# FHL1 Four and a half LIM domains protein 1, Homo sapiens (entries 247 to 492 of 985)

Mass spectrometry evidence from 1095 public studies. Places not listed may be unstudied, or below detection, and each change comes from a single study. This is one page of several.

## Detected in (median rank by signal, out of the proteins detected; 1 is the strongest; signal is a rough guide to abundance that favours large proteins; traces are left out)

* SNU-387 cells  rank 1100 of 6300 (2 studies, 510 to 1600)
* thrombus  rank 560 of 1800 (2 studies, 350 to 770)
* placental villi  rank 760 of 3200 (1 study)
* HBEC3-KT cells  rank 910 of 4600 (1 study)
* valve interstitial cells  rank 1200 of 7600 (1 study)
* surgical drain fluid  rank 560 of 1700 (1 study)
* leukocytes  rank 400 of 880 (1 study)
* sensorimotor cortex  rank 770 of 3200 (1 study)
* iPSC-derived neural cells  rank 1200 of 8300 (1 study)
* transplanted colon organoids  rank 940 of 4700 (1 study)
* alveoli  rank 520 of 1400 (1 study)
* lung alveoli  rank 570 of 1700 (1 study)
* Caki-1 cells  rank 800 of 3400 (1 study)
* lens  rank 410 of 880 (2 studies, 340 to 490)
* cholangiocytes  rank 1200 of 7500 (1 study)
* head and neck squamous cell carcinoma tumor  rank 1300 of 9200 (1 study)
* adrenal gland  rank 1200 of 6900 (2 studies, 580 to 1800)
* A-498 cells  rank 1000 of 5300 (2 studies, 970 to 1100)
* mammary gland  rank 440 of 950 (1 study)
* anterior lens capsule  rank 1100 of 5500 (1 study)
* liver metastasis  rank 1200 of 7000 (1 study)
* CD34+ bone marrow cells  rank 940 of 4100 (1 study)
* liver endothelial cells  rank 1400 of 8400 (1 study)
* urothelial cells  rank 1300 of 7500 (1 study)
* U2OS cells  rank 1100 of 5200 (18 studies, middle half 890 to 1800)
* NCI-H2030 cells  rank 1100 of 5600 (2 studies, 940 to 1300)
* rectal cancer  rank 950 of 4000 (1 study)
* peripheral blood mononuclear cells  rank 1200 of 6100 (4 studies, 470 to 2200)
* IMR-32 cells  rank 840 of 3200 (1 study)
* AC16 cells  rank 1200 of 6500 (2 studies, 1100 to 1400)
* bone marrow mesenchymal progenitor cells  rank 890 of 3500 (1 study)
* pelvis  rank 1100 of 5400 (1 study)
* blood outgrowth endothelial cells  rank 1400 of 8300 (1 study)
* pluripotent stem cell-derived neurons  rank 970 of 4100 (1 study)
* CaOV3 cells  rank 1100 of 5000 (1 study)
* HAP1 cells  rank 1300 of 7000 (12 studies, middle half 780 to 2100)
* CD4+CCR6+ T cells  rank 1100 of 5000 (1 study)
* GAMG cells  rank 1300 of 7000 (2 studies)
* 1321N1 cells  rank 1600 of 11000 (1 study)
* cancer-associated fibroblasts  rank 1300 of 6700 (2 studies, 450 to 2100)
* craniopharyngioma  rank 940 of 3600 (1 study)
* 143B cells  rank 1100 of 4500 (1 study)
* PC-3 and PC-3M cells  rank 800 of 2600 (1 study)
* bile duct  rank 470 of 880 (1 study)
* ECRF24 cells  rank 910 of 3300 (1 study)
* urothelial cells (Homo sapiens with BK polyomavirus)  rank 1400 of 7500 (1 study)
* neural stem cells  rank 1500 of 8400 (2 studies, 1300 to 1600)
* SU-DIPGXIII cells  rank 810 of 2600 (1 study)
* N/TERT keratinocytes  rank 1100 of 4700 (1 study)
* HFFF-TERT fibroblasts (Homo sapiens with human cytomegalovirus)  rank 1200 of 5800 (1 study)
* blood plasma  rank 540 of 1100 (2 studies, 540 to 550)
* 293T cells (Homo sapiens with Severe acute respiratory syndrome coronavirus 2)  rank 1400 of 7600 (1 study)
* RS4;11 cells  rank 1200 of 5800 (1 study)
* cardiac endothelial cells  rank 1500 of 8400 (1 study)
* pancreatic stellate cells  rank 840 of 2600 (2 studies, 310 to 1400)
* mitral valve  rank 900 of 3000 (1 study)
* skull bone marrow  rank 1100 of 4300 (1 study)
* HUVEC  rank 1300 of 6300 (6 studies, 830 to 3100)
* lung tumor  rank 1300 of 5700 (4 studies, 700 to 1700)
* intervertebral disc (Homo sapiens with Mycobacterium tuberculosis)  rank 630 of 1400 (1 study)
* testis  rank 1100 of 3900 (2 studies, 500 to 1600)
* mural thrombus  rank 710 of 1700 (1 study)
* NCI-H23 cells  rank 1300 of 5400 (2 studies, 850 to 1700)
* meninges  rank 910 of 2800 (2 studies, 260 to 1600)
* iPSC-derived cortical neurons  rank 1300 of 5500 (2 studies, 820 to 1700)
* SCC13 cells  rank 1100 of 4400 (1 study)
* kidney tubular epithelial cells  rank 1700 of 9200 (1 study)
* tumor pericytes  rank 1300 of 5600 (1 study)
* iPSC-derived neuronal cells  rank 1500 of 7600 (1 study)
* cultured cancer cells  rank 1600 of 8300 (1 study)
* GSC456 glioblastoma stem cells  rank 1500 of 7000 (1 study)
* metastatic pancreatic ductal adenocarcinoma tumor  rank 1500 of 7000 (1 study)
* aortic endothelial cells  rank 1400 of 6100 (2 studies, 620 to 2200)
* pancreatic cancer cells  rank 1500 of 7000 (2 studies, 1100 to 1900)
* cerebellar cortex  rank 690 of 1500 (1 study)
* cervical squamous cell carcinoma cells  rank 1400 of 6300 (1 study)
* inner limiting membrane  rank 470 of 670 (1 study)
* Merkel cell carcinoma xenograft tumor (Homo sapiens with Mus musculus)  rank 1900 of 11000 (1 study)
* sonicate fluid  rank 780 of 1900 (2 studies, 500 to 1100)
* iPSC-derived midbrain progenitor cells  rank 1500 of 6700 (1 study)
* RD cells  rank 1600 of 7700 (2 studies)
* pancreatic tumor stroma  rank 800 of 1900 (1 study)
* gastric tumor stroma  rank 720 of 1500 (1 study)
* naive T cells  rank 1400 of 5400 (1 study)
* fibroblasts (Homo sapiens with Human betaherpesvirus 5)  rank 1500 of 6900 (1 study)
* bronchoalveolar lavage fluid  rank 1300 of 4600 (1 study)
* esophagus  rank 1300 of 4600 (4 studies, 650 to 2700)
* dermal lymphatic endothelial cells  rank 1300 of 4600 (1 study)
* cytotrophoblast progenitor cells  rank 1000 of 2900 (1 study)
* kidney tubulointerstitium  rank 1600 of 6800 (1 study)
* ACHN cells  rank 1100 of 3400 (1 study)
* midbrain organoids  rank 1300 of 4400 (2 studies, 1200 to 1400)
* U251 cells  rank 1400 of 5400 (3 studies, 1100 to 1900)
* MM.1S cells  rank 1400 of 5400 (7 studies, 940 to 3200)
* coronary artery endothelial cells  rank 1200 of 3900 (4 studies, 660 to 1300)
* SW1990 cells  rank 1600 of 7000 (1 study)
* H1299 cells  rank 1700 of 7500 (2 studies, 540 to 2800)
* PANC-1 and stellate cell co-culture  rank 920 of 2200 (1 study)
* A549 cells (Homo sapiens with Influenza A virus)  rank 1800 of 8600 (3 studies, 920 to 4100)
* RPMI-8226 cells  rank 1500 of 6200 (2 studies, 590 to 2500)
* H9 embryonic stem cells  rank 1300 of 4600 (1 study)
* drain fluid  rank 760 of 1500 (1 study)
* pancreatic stroma  rank 890 of 2000 (1 study)
* MNT-1 cells  rank 1500 of 5800 (2 studies, 1300 to 1800)
* ovarian tumor  rank 1700 of 7300 (3 studies, 1700 to 2000)
* SaOS-2 cells  rank 1500 of 5400 (2 studies, 1400 to 1600)
* iPSC-derived cardiac cells  rank 1700 of 6800 (1 study)
* trigeminal ganglion  rank 970 of 2300 (1 study)
* NCI-H1975 cells  rank 1800 of 7900 (1 study)
* iPSC-derived endothelial cells  rank 1700 of 6700 (1 study)
* premotor cortex  rank 1300 of 3700 (1 study)
* KGN cells  rank 1400 of 4600 (2 studies, 1200 to 1600)
* ALL-SIL cells  rank 1200 of 3300 (1 study)
* stem cell-derived cerebral organoids  rank 1600 of 5600 (1 study)
* oral squamous cell carcinoma tissue  rank 860 of 1700 (1 study)
* BE(2)-C cells  rank 1500 of 5400 (2 studies, 970 to 2100)
* H4 cells  rank 1500 of 5100 (1 study)
* tear fluid  rank 1200 of 3200 (2 studies, 850 to 1500)
* NBL-S cells  rank 1300 of 3900 (1 study)
* HUVEC-CS cells  rank 1600 of 5900 (1 study)
* NCI-H929 cells  rank 2000 of 8500 (1 study)
* meibomian gland carcinoma cells  rank 1300 of 3800 (1 study)
* menstrual blood-derived mesenchymal stem cells  rank 770 of 1300 (1 study)
* bone marrow stromal stem cells  rank 1300 of 3700 (1 study)
* endothelial cells  rank 1400 of 4300 (1 study)
* endothelial colony forming cells  rank 2000 of 8300 (1 study)
* MCF7 and T47D cells  rank 1900 of 7400 (1 study)
* SGBS preadipocytes  rank 1100 of 2600 (1 study)
* kidney cortex  rank 1500 of 4600 (2 studies, 740 to 2200)
* bone marrow plasma cells  rank 1500 of 4900 (2 studies, 1100 to 2000)
* RD cells (Homo sapiens with Enterovirus A71)  rank 1100 of 2600 (1 study)
* motor cortex  rank 1200 of 3000 (1 study)
* BT-549 cells  rank 1700 of 5900 (4 studies, 710 to 4500)
* NB1 cells  rank 2000 of 8300 (2 studies, 2000 to 2100)
* lung endothelial cells  rank 2000 of 8500 (1 study)
* iPSC-derived neural stem cells  rank 860 of 1500 (1 study)
* DKFZ-BT66 cells  rank 1700 of 5700 (1 study)
* BEAS-2B cells  rank 1600 of 5100 (2 studies)
* cardiac microtissue  rank 1300 of 3300 (1 study)
* HPB-ALL cells  rank 1300 of 3200 (1 study)
* iPSC-derived neurons  rank 1900 of 6800 (6 studies, 1300 to 3600)
* prefrontal cortex  rank 920 of 1600 (3 studies, 540 to 1500)
* epidermal keratinocytes  rank 1100 of 2600 (2 studies, 350 to 1900)
* skull  rank 1600 of 5100 (1 study)
* SKOV3-IP1 cells  rank 1800 of 6300 (1 study)
* kidney  rank 1200 of 3000 (7 studies, 720 to 1800)
* medulloblastoma  rank 2000 of 7700 (2 studies, 510 to 3500)
* myospheres  rank 1100 of 2500 (1 study)
* MCF10A cells  rank 2000 of 7200 (3 studies, 1900 to 2600)
* UM-UC-3 cells  rank 1500 of 4100 (2 studies, 1200 to 1800)
* MD55A3 cells  rank 2000 of 7700 (1 study)
* embryonic stem cells  rank 2000 of 7200 (5 studies, 1100 to 4700)
* leukemic stem/progenitor cells  rank 2100 of 7800 (1 study)
* CD8+ T cells  rank 1100 of 2100 (1 study)
* bladder cancer cell lines  rank 1700 of 4900 (1 study)
* induced neurons  rank 1900 of 6100 (5 studies, 1400 to 3700)
* liver  rank 1700 of 4800 (17 studies, middle half 990 to 2100)
* spleen  rank 1400 of 3200 (1 study)
* amygdala  rank 1000 of 1700 (1 study)
* myoblasts  rank 1300 of 2700 (2 studies, 900 to 1600)
* RCC4 cells  rank 1900 of 6300 (1 study)
* glioblastoma tumor  rank 1400 of 3100 (1 study)
* 2102Ep cells  rank 1400 of 3200 (1 study)
* decidua  rank 1100 of 1900 (1 study)
* placenta barrier model  rank 2100 of 7000 (1 study)
* SUIT-2 cells  rank 1200 of 2300 (2 studies, 950 to 1400)
* A1847 cells  rank 1700 of 4400 (1 study)
* internal thoracic artery endothelial cells  rank 1400 of 3000 (1 study)
* mammary epithelial and breast cancer cell lines  rank 1600 of 4300 (1 study)
* ARPE-19 cells  rank 2000 of 6600 (2 studies, 1300 to 2800)
* Capan-2 cells  rank 1200 of 2400 (3 studies, 860 to 3300)
* NALM-6 cells  rank 2300 of 8100 (1 study)
* induced regulatory T cells  rank 1500 of 3500 (1 study)
* intrahepatic cholangiocarcinoma cell lines  rank 1300 of 2700 (1 study)
* HMEC-1 cells  rank 1500 of 3300 (1 study)
* H1792 cells  rank 1400 of 2900 (1 study)
* SF188 cells  rank 1400 of 2800 (1 study)
* KYSE-270 cells  rank 2300 of 8300 (1 study)
* epidermis  rank 1300 of 2400 (2 studies, 1200 to 1400)
* BxPC-3 cells  rank 1500 of 3300 (3 studies, 1200 to 1500)
* HD-MB03 cells  rank 1700 of 4300 (2 studies, 950 to 2500)
* telencephalic organoids  rank 2000 of 5900 (1 study)
* iPSC-derived neural stem cells (Homo sapiens with Dengue virus)  rank 1000 of 1500 (1 study)
* THP-1 macrophages  rank 2000 of 5500 (3 studies, 1500 to 4200)
* cancer cell lines  rank 2200 of 7300 (1 study)
* SKM-1 cells  rank 2000 of 6000 (1 study)
* iPSC-derived cardiomyocyte differentiation culture  rank 1700 of 4400 (1 study)
* HPNE cells  rank 1900 of 4900 (1 study)
* DAOY cells  rank 2000 of 5900 (2 studies, 750 to 3300)
* iPSC-derived neural stem cells (Homo sapiens with Zika virus)  rank 1000 of 1500 (1 study)
* metastatic tumor  rank 1200 of 2100 (1 study)
* blood  rank 1600 of 3400 (1 study)
* cortical neurons  rank 1200 of 2200 (1 study)
* KBM-7 cells  rank 2300 of 7500 (1 study)
* peripheral blood leukocytes  rank 1700 of 4100 (1 study)
* epithelium overlying fibroblastic foci  rank 1400 of 2500 (1 study)
* astrocytes  rank 1700 of 4000 (3 studies, 790 to 1800)
* exocrine pancreas parenchyma  rank 1400 of 2500 (1 study)
* limbal epithelial stem cells  rank 1800 of 4100 (1 study)
* MDA-MB-231 cells  rank 2100 of 5700 (19 studies, middle half 1600 to 2500)
* A549 cells (Homo sapiens with Severe acute respiratory syndrome coronavirus 2)  rank 1900 of 4500 (1 study)
* vertebra  rank 2100 of 5700 (1 study)
* hTERT RPE-1 cells  rank 2500 of 7800 (2 studies, 1800 to 3100)
* Panc-1 cells  rank 2200 of 5900 (6 studies, 820 to 4900)
* peripheral blood leukemia cells  rank 2100 of 5600 (3 studies, 1700 to 2700)
* induced pluripotent stem cells  rank 2500 of 7700 (13 studies, middle half 1800 to 3300)
* myoblasts (Homo sapiens with Zika virus)  rank 1600 of 3300 (1 study)
* NCI-H838 cells  rank 1600 of 3100 (1 study)
* pluripotent stem cells  rank 2100 of 5600 (1 study)
* chronic lymphocytic leukemia cells  rank 1800 of 3800 (3 studies, 1100 to 2500)
* MCF-7 cells  rank 2200 of 6100 (10 studies, middle half 1500 to 4000)
* glioblastoma stem cells  rank 1700 of 3400 (1 study)
* teratoma  rank 1700 of 3400 (1 study)
* OKF6/TERT1 cells  rank 1900 of 4100 (1 study)
* monocytes  rank 1600 of 3000 (1 study)
* ES-2 cells  rank 2000 of 4800 (1 study)
* Jurkat cells  rank 2300 of 6500 (14 studies, middle half 1500 to 3000)
* BLM cells  rank 2500 of 7700 (1 study)
* HFF cells infected with parasites (Toxoplasma gondii with Homo sapiens)  rank 1800 of 4000 (1 study)
* COR-L24 cells  rank 2700 of 8500 (1 study)
* 786-O cells  rank 1400 of 2200 (1 study)
* Kasumi-1 cells  rank 2100 of 5000 (2 studies, 1900 to 2200)
* A549-ACE2 cells  rank 2200 of 5400 (2 studies, 810 to 3500)
* ovarian carcinoma  rank 2000 of 4400 (1 study)
* A549-ACE2 cells (Homo sapiens with Severe acute respiratory syndrome coronavirus 2)  rank 2200 of 5400 (2 studies, 860 to 3500)
* ME-1 cells  rank 2200 of 5800 (1 study)
* astrocytes (Homo sapiens with Severe acute respiratory syndrome coronavirus 2)  rank 2200 of 5600 (1 study)
* low-grade serous ovarian carcinoma cell lines  rank 2200 of 5500 (1 study)
* pancreatic islets  rank 2000 of 4700 (3 studies, 980 to 2500)
* granulosa cells  rank 2100 of 5200 (2 studies, 1500 to 2800)
* umbilical vein endothelial cells  rank 2200 of 5400 (5 studies, 860 to 4500)
* PNT1A cells  rank 2200 of 5300 (1 study)
* pleura  rank 2200 of 5500 (1 study)
* proximal tubular epithelial cells  rank 2400 of 6400 (1 study)
* A431 cells  rank 2700 of 7900 (1 study)
* A549 cells (Homo sapiens with Influenza B virus)  rank 2200 of 5300 (1 study)
* SK-N-BE(2)-C cells  rank 2100 of 4700 (1 study)
* HL-60 cells  rank 2300 of 5700 (1 study)
* brain endothelial cells  rank 2800 of 8500 (1 study)
* kidney organoids  rank 1900 of 3800 (2 studies, 1600 to 2200)
* pancreas  rank 1600 of 2600 (5 studies, 1200 to 2800)
* KMS-34 cells  rank 2100 of 4700 (1 study)
* kidney endothelial cells  rank 2900 of 8500 (1 study)
* Expi293F cells  rank 1800 of 3400 (1 study)
* astrocytes (Homo sapiens with Human immunodeficiency virus 1 with Severe acute respiratory syndrome coronavirus 2)  rank 2400 of 5600 (1 study)
* podocytes  rank 1700 of 2900 (1 study)